## B12J7.040 Probable acetate kinase in Neurospora crassa

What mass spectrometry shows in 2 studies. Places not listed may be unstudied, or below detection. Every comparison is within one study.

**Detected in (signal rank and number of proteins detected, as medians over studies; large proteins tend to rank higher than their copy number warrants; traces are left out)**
conidia; #480 of 3600 (1 study)
mycelium; #1100 of 3600 (1 study)
cultured cells; #2200 of 3600 (1 study)